**Schizosaccharomyces pombe rps1202 – Small ribosomal subunit protein eS12B [O74322]**

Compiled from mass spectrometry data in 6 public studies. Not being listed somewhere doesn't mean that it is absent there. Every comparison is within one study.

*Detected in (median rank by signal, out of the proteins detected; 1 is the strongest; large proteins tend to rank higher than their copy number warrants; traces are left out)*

- cultured cells: #590 of 2400 (4 studies, 470 to 1100)

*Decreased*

- thiamine (4 h, slp1 repression) vs 0 h — fission yeast p41-nmt1:slp1 cells grown in EMM — 1.8× (n=4)
- thiamine (5 h, slp1 repression) vs 0 h — fission yeast p41-nmt1:slp1 cells grown in EMM — 2× (n=4)
- thiamine (6 h, slp1 repression) vs 0 h — fission yeast p41-nmt1:slp1 cells grown in EMM — 2× (n=4)
- phosphate-free medium for 4 h vs before starvation — Schizosaccharomyces pombe whole-cell lysates — 1.5×
- phosphate-free medium for 8 h vs before starvation — Schizosaccharomyces pombe whole-cell lysates — 2×
- phosphate-free medium for 12 h vs before starvation — Schizosaccharomyces pombe whole-cell lysates — 2.5×
- phosphate-free medium for 24 h vs before starvation — Schizosaccharomyces pombe whole-cell lysates — 3.2×

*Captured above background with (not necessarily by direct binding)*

- Hap2-GFP pull-down vs untagged control — anti-GFP pull-downs from fission yeast cells — 3.8× (n=3)